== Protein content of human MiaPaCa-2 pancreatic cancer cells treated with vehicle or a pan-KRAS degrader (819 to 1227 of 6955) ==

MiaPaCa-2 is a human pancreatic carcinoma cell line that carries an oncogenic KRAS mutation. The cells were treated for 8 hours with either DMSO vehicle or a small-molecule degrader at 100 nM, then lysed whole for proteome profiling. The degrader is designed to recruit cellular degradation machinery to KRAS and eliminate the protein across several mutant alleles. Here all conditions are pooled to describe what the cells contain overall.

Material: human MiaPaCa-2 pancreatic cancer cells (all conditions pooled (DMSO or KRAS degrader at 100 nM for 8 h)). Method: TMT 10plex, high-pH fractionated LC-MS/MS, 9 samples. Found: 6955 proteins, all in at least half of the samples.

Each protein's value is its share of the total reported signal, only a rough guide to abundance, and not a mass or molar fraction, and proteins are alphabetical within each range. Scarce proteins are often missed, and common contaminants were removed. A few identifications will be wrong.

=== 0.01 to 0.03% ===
Gene	Protein
ACADM	Medium-chain specific acyl-CoA dehydrogenase, mitochondrial
ACO1	Cytoplasmic aconitate hydratase
ACOT9	Acyl-coenzyme A thioesterase 9, mitochondrial
ACSF2	Medium-chain acyl-CoA ligase ACSF2, mitochondrial
ACTG1	Actin, cytoplasmic 2
ACTL6A	Actin-like protein 6A
ACTR1A	Alpha-centractin
ADH5	Alcohol dehydrogenase class-3
ADI1	Acireductone dioxygenase
ADNP	Activity-dependent neuroprotector homeobox protein
ADSL	Adenylosuccinate lyase
ADSS2	Adenylosuccinate synthetase isozyme 2
AGL	Glycogen debranching enzyme
AGPS	Alkyldihydroxyacetonephosphate synthase, peroxisomal
AIMP1	Aminoacyl tRNA synthase complex-interacting multifunctional protein 1
AKR7A2	Aflatoxin B1 aldehyde reductase member 2
ALDH1A3	Retinaldehyde dehydrogenase 3
ALDH4A1	Delta-1-pyrroline-5-carboxylate dehydrogenase, mitochondrial
AMPD2	AMP deaminase 2
ANXA11	Annexin A11
ANXA4	Annexin A4
AP1G1	AP-1 complex subunit gamma-1
AP2M1	AP-2 complex subunit mu
APEH	Acylamino-acid-releasing enzyme
APEX1	DNA repair nuclease/redox regulator APEX1
APMAP	Adipocyte plasma membrane-associated protein
APP	Amyloid-beta precursor protein
AQR	RNA helicase aquarius
ARHGAP1	Rho GTPase-activating protein 1
ARPC1B	Actin-related protein 2/3 complex subunit 1B
ASCC3	Activating signal cointegrator 1 complex subunit 3
ASMTL	Probable bifunctional dTTP/UTP pyrophosphatase/methyltransferase protein
ATP13A1	Endoplasmic reticulum transmembrane helix translocase
ATP1B3	Sodium/potassium-transporting ATPase subunit beta-3
ATP5F1C	ATP synthase F(1) complex subunit gamma, mitochondrial
ATP5PB	ATP synthase peripheral stalk subunit b, mitochondrial
ATP5PO	ATP synthase peripheral stalk subunit OSCP, mitochondrial
ATP6V1B2	V-type proton ATPase subunit B, brain isoform
ATP6V1E1	V-type proton ATPase subunit E 1
ATRX	Transcriptional regulator ATRX
BAG6	Large proline-rich protein BAG6
BAZ1A	Bromodomain adjacent to zinc finger domain protein 1A
BIN1	Myc box-dependent-interacting protein 1
BOD1L1	Biorientation of chromosomes in cell division protein 1-like 1
BPTF	Nucleosome-remodeling factor subunit BPTF
BSG	Basigin
BTF3	Transcription factor BTF3
BUB3	Mitotic checkpoint protein BUB3
BZW1	eIF5-mimic protein 2
BZW2	eIF5-mimic protein 1
CARM1	Histone-arginine methyltransferase CARM1
CARS1	Cysteine--tRNA ligase, cytoplasmic
CAVIN1	Caveolae-associated protein 1
CBX5	Chromobox protein homolog 5
CCDC88A	Girdin
CD109	CD109 antigen
CD2AP	CD2-associated protein
CDK11B	Cyclin-dependent kinase 11B
CDV3	Protein CDV3 homolog
CELF1	CUGBP Elav-like family member 1
CHCHD3	MICOS complex subunit MIC19
CHERP	Calcium homeostasis endoplasmic reticulum protein
CIAPIN1	Anamorsin
CLIC4	Chloride intracellular channel protein 4
CLINT1	Clathrin interactor 1
CLPX	ATP-dependent clpX-like chaperone, mitochondrial
CNN2	Calponin-2
COLGALT1	Procollagen galactosyltransferase 1
COPS2	COP9 signalosome complex subunit 2
COPS4	COP9 signalosome complex subunit 4
CORO7	Coronin-7
COTL1	Coactosin-like protein
CPNE3	Copine-3
CPSF2	Cleavage and polyadenylation specificity factor subunit 2
CPSF6	Cleavage and polyadenylation specificity factor subunit 6
CRAT	Carnitine O-acetyltransferase
CRK	Adapter molecule crk
CRKL	Crk-like protein
CRTAP	Cartilage-associated protein
CSNK2A1/CSNK2A3	Casein kinase II subunit alpha
CSRP1	Cysteine and glycine-rich protein 1
CSTF3	Cleavage stimulation factor subunit 3
CTNND1	Catenin delta-1
CTSB	Cathepsin B
CUL2	Cullin-2
CYB5B	Cytochrome b5 type B
CYB5R3	NADH-cytochrome b5 reductase 3
CYCS	Cytochrome c
DARS2	Aspartate--tRNA ligase, mitochondrial
DBN1	Drebrin
DCTN2	Dynactin subunit 2
DDOST	Dolichyl-diphosphooligosaccharide--protein glycosyltransferase 48 kDa subunit
DDX10	Probable ATP-dependent RNA helicase DDX10
DDX24	ATP-dependent RNA helicase DDX24
DDX50	ATP-dependent RNA helicase DDX50
DHFR	Dihydrofolate reductase
DHX36	ATP-dependent DNA/RNA helicase DHX36
DHX38	Pre-mRNA-splicing factor ATP-dependent RNA helicase PRP16
DIDO1	Death-inducer obliterator 1
DLST	Dihydrolipoyllysine-residue succinyltransferase component of 2-oxoglutarate dehydrogenase complex, mitochondrial
DNAAF5	Dynein axonemal assembly factor 5
DNAJA2	DnaJ homolog subfamily A member 2
DNAJC8	DnaJ homolog subfamily C member 8
DPP3	Dipeptidyl peptidase 3
DSTN	Destrin
DYNC1I2	Cytoplasmic dynein 1 intermediate chain 2
DYNC1LI2	Cytoplasmic dynein 1 light intermediate chain 2
EBNA1BP2	Probable rRNA-processing protein EBP2
ECH1	Delta(3,5)-Delta(2,4)-dienoyl-CoA isomerase, mitochondrial
ECI2	Enoyl-CoA delta isomerase 2
EIF1AX/EIF1AY	Eukaryotic translation initiation factor 1A, X-chromosomal
EIF2A	Eukaryotic translation initiation factor 2A
EIF2AK2	Interferon-induced, double-stranded RNA-activated protein kinase
EIF3F	Eukaryotic translation initiation factor 3 subunit F
EIF3G	Eukaryotic translation initiation factor 3 subunit G
ELAVL1	ELAV-like protein 1
ELOC	Elongin-C
ELP1	Elongator complex protein 1
EMC1	ER membrane protein complex subunit 1
EPHA2	Ephrin type-A receptor 2
EPHA4	Ephrin type-A receptor 4
EPHX1	Epoxide hydrolase 1
EPS15	Epidermal growth factor receptor substrate 15
EPS15L1	Epidermal growth factor receptor substrate 15-like 1
ERH	Enhancer of rudimentary homolog
ERO1A	ERO1-like protein alpha
ESD	S-formylglutathione hydrolase
ESF1	ESF1 homolog
ETFB	Electron transfer flavoprotein subunit beta
FAF2	FAS-associated factor 2
FAM50A	Protein FAM50A
FDXR	NADPH:adrenodoxin oxidoreductase, mitochondrial
FLOT2	Flotillin-2
FNBP1	Formin-binding protein 1
FRYL	Protein furry homolog-like
GAA	Lysosomal alpha-glucosidase
GAK	Cyclin-G-associated kinase
GATAD2A	Transcriptional repressor p66-alpha
GATD3	Glutamine amidotransferase-like class 1 domain-containing protein 3, mitochondrial
GDI1	Rab GDP dissociation inhibitor alpha
GGCT	Gamma-glutamylcyclotransferase
GIT1	ARF GTPase-activating protein GIT1
GLS	Glutaminase kidney isoform, mitochondrial
GNAI2	Guanine nucleotide-binding protein G(i) subunit alpha-2
GNE	Bifunctional UDP-N-acetylglucosamine 2-epimerase/N-acetylmannosamine kinase
GNL2	Nucleolar GTP-binding protein 2
GNPDA1	Glucosamine-6-phosphate deaminase 1
GPRIN1	G protein-regulated inducer of neurite outgrowth 1
GRB2	Growth factor receptor-bound protein 2
GRSF1	G-rich sequence factor 1
GSTO1	Glutathione S-transferase omega-1
GTF3C4	General transcription factor 3C polypeptide 4
GYS1	Glycogen [starch] synthase, muscle
H2AX	Histone H2AX
HADH	Hydroxyacyl-coenzyme A dehydrogenase, mitochondrial
HAT1	Histone acetyltransferase type B catalytic subunit
HDAC2	Histone deacetylase 2
HDHD5	Haloacid dehalogenase-like hydrolase domain-containing 5
HEXB	Beta-hexosaminidase subunit beta
HGS	Hepatocyte growth factor-regulated tyrosine kinase substrate
HIP1	Huntingtin-interacting protein 1
HMCES	Abasic site processing protein HMCES
HMGB3	High mobility group protein B3
HMMR	Hyaluronan mediated motility receptor
HNRNPLL	Heterogeneous nuclear ribonucleoprotein L-like
HPCAL1/HPCA	Hippocalcin-like protein 1
HPRT1	Hypoxanthine-guanine phosphoribosyltransferase
HSPA4L	Heat shock 70 kDa protein 4L
HTATSF1	17S U2 SnRNP complex component HTATSF1
HTT	Huntingtin
IDH3A	Isocitrate dehydrogenase [NAD] subunit alpha, mitochondrial
IKBIP	Inhibitor of nuclear factor kappa-B kinase-interacting protein
IPO4	Importin-4
IPO9	Importin-9
IQGAP2	Ras GTPase-activating-like protein IQGAP2
IQGAP3	Ras GTPase-activating-like protein IQGAP3
KDM1A	Lysine-specific histone demethylase 1A
KIF14	Kinesin-like protein KIF14
KNTC1	Kinetochore-associated protein 1
LGALS3	Galectin-3
LIG3	DNA ligase 3
LMAN2	Vesicular integral-membrane protein VIP36
LRBA	Lipopolysaccharide-responsive and beige-like anchor protein
LRPAP1	Alpha-2-macroglobulin receptor-associated protein
LRRC47	Leucine-rich repeat-containing protein 47
LSS	Lanosterol synthase
MACROH2A1	Core histone macro-H2A.1
MAD1L1	Mitotic spindle assembly checkpoint protein MAD1
MCCC1	Methylcrotonoyl-CoA carboxylase subunit alpha, mitochondrial
MCMBP	Mini-chromosome maintenance complex-binding protein
MCTS1	Malignant T-cell-amplified sequence 1
METAP2	Methionine aminopeptidase 2
MMUT	Methylmalonyl-CoA mutase, mitochondrial
MOGS	Mannosyl-oligosaccharide glucosidase
MRPS27	Small ribosomal subunit protein mS27
MRPS9	Small ribosomal subunit protein uS9m
MTA1	Metastasis-associated protein MTA1
MTCL2	Microtubule cross-linking factor 2
MTDH	Protein LYRIC
MTHFD1L	Monofunctional C1-tetrahydrofolate synthase, mitochondrial
MYL12A/MYL12B	Myosin regulatory light chain 12A
NANS	N-acetylneuraminate-9-phosphate synthase
NAP1L1	Nucleosome assembly protein 1-like 1
NAP1L4	Nucleosome assembly protein 1-like 4
NAPA	Alpha-soluble NSF attachment protein
NAXE	NAD(P)H-hydrate epimerase
NDC80	Kinetochore protein NDC80 homolog
NEK9	Serine/threonine-protein kinase Nek9
NHERF1	Na(+)/H(+) exchange regulatory cofactor NHE-RF1
NIPBL	Nipped-B-like protein
NIT2	Omega-amidase NIT2
NKRF	NF-kappa-B-repressing factor
NMT1	Glycylpeptide N-tetradecanoyltransferase 1
NOC2L	Nucleolar complex protein 2 homolog
NOL6	Nucleolar protein 6
NOL8	Nucleolar protein 8
NSFL1C	NSFL1 cofactor p47
NT5DC1	5'-nucleotidase domain-containing protein 1
NUDCD3	NudC domain-containing protein 3
NUF2	Kinetochore protein Nuf2
NUP107	Nuclear pore complex protein Nup107
NUP160	Nuclear pore complex protein Nup160
NUP188	Nucleoporin NUP188
NUP54	Nucleoporin p54
NUP85	Nuclear pore complex protein Nup85
NXF1	Nuclear RNA export factor 1
OGT	UDP-N-acetylglucosamine--peptide N-acetylglucosaminyltransferase 110 kDa subunit
OSBP	Oxysterol-binding protein 1
OSBPL3	Oxysterol-binding protein-related protein 3
P3H1	Prolyl 3-hydroxylase 1
P4HA1	Prolyl 4-hydroxylase subunit alpha-1
PACSIN2	Protein kinase C and casein kinase substrate in neurons protein 2
PAF1	RNA polymerase II-associated factor 1 homolog
PARP4	Protein mono-ADP-ribosyltransferase PARP4
PBK	Lymphokine-activated killer T-cell-originated protein kinase
PCK2	Phosphoenolpyruvate carboxykinase [GTP], mitochondrial
PCM1	Pericentriolar material 1 protein
PCYOX1	Prenylcysteine oxidase 1
PCYT1A	Choline-phosphate cytidylyltransferase A
PDCD6	Programmed cell death protein 6
PDHA1	Pyruvate dehydrogenase E1 component subunit alpha, somatic form, mitochondrial
PDHB	Pyruvate dehydrogenase E1 component subunit beta, mitochondrial
PES1	Pescadillo homolog
PGM3	Phosphoacetylglucosamine mutase
PHB1	Prohibitin 1
PKP3	Plakophilin-3
PLAA	Phospholipase A-2-activating protein
PLCG1	1-phosphatidylinositol 4,5-bisphosphate phosphodiesterase gamma-1
PLPBP	Pyridoxal phosphate homeostasis protein
PLXNB2	Plexin-B2
PMPCA	Mitochondrial-processing peptidase subunit alpha
PNPLA6	Patatin-like phospholipase domain-containing protein 6
POLA1	DNA polymerase alpha catalytic subunit
POLD1	DNA polymerase delta catalytic subunit
PPIF	Peptidyl-prolyl cis-trans isomerase F, mitochondrial
PPIG	Peptidyl-prolyl cis-trans isomerase G
PPME1	Protein phosphatase methylesterase 1
PPP1R12A	Protein phosphatase 1 regulatory subunit 12A
PPP2CA	Serine/threonine-protein phosphatase 2A catalytic subunit alpha isoform
PPP2R2A	Serine/threonine-protein phosphatase 2A 55 kDa regulatory subunit B alpha isoform
PPP5C	Serine/threonine-protein phosphatase 5
PPWD1	Peptidylprolyl isomerase domain and WD repeat-containing protein 1
PRDX2	Peroxiredoxin-2
PRDX4	Peroxiredoxin-4
PRDX5	Peroxiredoxin-5, mitochondrial
PRKAR2A	cAMP-dependent protein kinase type II-alpha regulatory subunit
PRMT5	Protein arginine N-methyltransferase 5
PRP4K	Serine/threonine-protein kinase PRP4 homolog
PRPF19	Pre-mRNA-processing factor 19
PRPF31	U4/U6 small nuclear ribonucleoprotein Prp31
PSMA3	Proteasome subunit alpha type-3
PSMB1	Proteasome subunit beta type-1
PSMB2	Proteasome subunit beta type-2
PSMB3	Proteasome subunit beta type-3
PSMD14	26S proteasome non-ATPase regulatory subunit 14
PSME3	Proteasome activator complex subunit 3
PSPC1	Paraspeckle component 1
PTGR1	Prostaglandin reductase 1
PTMS	Parathymosin
PWP2	Periodic tryptophan protein 2 homolog
PXN	Paxillin
RAB10	Ras-related protein Rab-10
RAB1A	Ras-related protein Rab-1A
RAB3GAP1	Rab3 GTPase-activating protein catalytic subunit
RAB3GAP2	Rab3 GTPase-activating protein non-catalytic subunit
RAB5C	Ras-related protein Rab-5C
RABEP1	Rab GTPase-binding effector protein 1
RAD23B	UV excision repair protein RAD23 homolog B
RAE1	mRNA export factor RAE1
RBM10	RNA-binding protein 10
RBM12	RNA-binding protein 12
RBM22	Pre-mRNA-splicing factor RBM22
RBM26	RNA-binding protein 26
RBM27	RNA-binding protein 27
RFC1	Replication factor C subunit 1
RNF20	E3 ubiquitin-protein ligase BRE1A
RNF40	E3 ubiquitin-protein ligase BRE1B
RO60	RNA-binding protein RO60
RPAP3	RNA polymerase II-associated protein 3
RPL12	Large ribosomal subunit protein uL11
RPL13A	Large ribosomal subunit protein uL13
RPL14	Large ribosomal subunit protein eL14
RPL15	Large ribosomal subunit protein eL15
RPL18	Large ribosomal subunit protein eL18
RPL19	Large ribosomal subunit protein eL19
RPL27	Large ribosomal subunit protein eL27
RPL27A	Large ribosomal subunit protein uL15
RPL32	Large ribosomal subunit protein eL32
RPL37A	Large ribosomal subunit protein eL43
RPS13	Small ribosomal subunit protein uS15
RPS23	Small ribosomal subunit protein uS12
RPS6KA3	Ribosomal protein S6 kinase alpha-3
RRM2	Ribonucleoside-diphosphate reductase subunit M2
RTN1	Reticulon-1
RTRAF	RNA transcription, translation and transport factor protein
S100A10	Protein S100-A10
SAMM50	Sorting and assembly machinery component 50 homolog
SARS1	Serine--tRNA ligase, cytoplasmic
SBDS	Ribosome maturation protein SBDS
SBNO1	Protein strawberry notch homolog 1
SCFD1	Sec1 family domain-containing protein 1
SCRIB	Protein scribble homolog
SDHB	Succinate dehydrogenase [ubiquinone] iron-sulfur subunit, mitochondrial
SEC16A	Protein transport protein Sec16A
SEC23IP	SEC23-interacting protein
SEC63	Translocation protein SEC63 homolog
SEPTIN11	Septin-11
SET	Protein SET
SFXN1	Sideroflexin-1
SGTA	Small glutamine-rich tetratricopeptide repeat-containing protein alpha
SLC25A11	Mitochondrial 2-oxoglutarate/malate carrier protein
SLC25A12	Electrogenic aspartate/glutamate antiporter SLC25A12, mitochondrial
SLC25A13	Electrogenic aspartate/glutamate antiporter SLC25A13, mitochondrial
SMS	Spermine synthase
SMU1	WD40 repeat-containing protein SMU1
SNRPA	U1 small nuclear ribonucleoprotein A
SNRPB	Small nuclear ribonucleoprotein-associated proteins B and B'
SNX1	Sorting nexin-1
SNX5	Sorting nexin-5
SNX6	Sorting nexin-6
SPCS2	Signal peptidase complex subunit 2
SQOR	Sulfide:quinone oxidoreductase, mitochondrial
SRM	Spermidine synthase
SRP14	Signal recognition particle 14 kDa protein
SRPK1	SRSF protein kinase 1
SRPRA	Signal recognition particle receptor subunit alpha
SRPRB	Signal recognition particle receptor subunit beta
SRSF2	Serine/arginine-rich splicing factor 2
SRSF4	Serine/arginine-rich splicing factor 4
STT3A	Dolichyl-diphosphooligosaccharide--protein glycosyltransferase subunit STT3A
STXBP3	Syntaxin-binding protein 3
SUPV3L1	ATP-dependent RNA helicase SUPV3L1, mitochondrial
SYAP1	Synapse-associated protein 1
TARDBP	TAR DNA-binding protein 43
TBCB	Tubulin-folding cofactor B
TBCD	Tubulin-specific chaperone D
TCEA1	Transcription elongation factor A protein 1
TGM2	Protein-glutamine gamma-glutamyltransferase 2
THOC1	THO complex subunit 1
TJP1	Tight junction protein 1
TMED10	Transmembrane emp24 domain-containing protein 10
TMOD3	Tropomodulin-3
TOMM40	Mitochondrial import receptor subunit TOM40 homolog
TOP2B	DNA topoisomerase 2-beta
TPD52L2	Tumor protein D54
TPX2	Targeting protein for Xklp2
TRIM25	E3 ubiquitin/ISG15 ligase TRIM25
TRIP11	Thyroid receptor-interacting protein 11
TRMT10C	tRNA methyltransferase 10 homolog C
TSNAX	Translin-associated protein X
TSR1	Pre-rRNA-processing protein TSR1 homolog
TTC1	Tetratricopeptide repeat protein 1
TUBB6	Tubulin beta-6 chain
TUBB8/TUBB8B	Tubulin beta-8 chain
TXNL1	Thioredoxin-like protein 1
TXNRD1	Thioredoxin reductase 1, cytoplasmic
U2AF1	Splicing factor U2AF 35 kDa subunit
UBE2V1	Ubiquitin-conjugating enzyme E2 variant 1
UGDH	UDP-glucose 6-dehydrogenase
UHRF1	E3 ubiquitin-protein ligase UHRF1
UMPS	Uridine 5'-monophosphate synthase
UNC45A	Protein unc-45 homolog A
UQCRC1	Cytochrome b-c1 complex subunit 1, mitochondrial
UQCRC2	Cytochrome b-c1 complex subunit 2, mitochondrial
URB1	Nucleolar pre-ribosomal-associated protein 1
USP8	Ubiquitin carboxyl-terminal hydrolase 8
UTP14A	U3 small nucleolar RNA-associated protein 14 homolog A
VASP	Vasodilator-stimulated phosphoprotein
VBP1	Prefoldin subunit 3
VPS26A	Vacuolar protein sorting-associated protein 26A
VRK1	Serine/threonine-protein kinase VRK1
WAPL	Wings apart-like protein homolog
WASHC2A	WASH complex subunit 2A
WBP11	WW domain-binding protein 11
WDR12	Ribosome biogenesis protein WDR12
WDR3	WD repeat-containing protein 3
WDR33	pre-mRNA 3' end processing protein WDR33
WDR70	WD repeat-containing protein 70
WDR75	WD repeat-containing protein 75
XPOT	Exportin-T
YLPM1	YLP motif-containing protein 1
YTHDC2	3'-5' RNA helicase YTHDC2
YWHAB	14-3-3 protein beta/alpha
YWHAH	14-3-3 protein eta
ZC3H14	Zinc finger CCCH domain-containing protein 14
ZC3H15	Zinc finger CCCH domain-containing protein 15
ZC3H18	Zinc finger CCCH domain-containing protein 18
ZMYM3	Zinc finger MYM-type protein 3
ZW10	Centromere/kinetochore protein zw10 homolog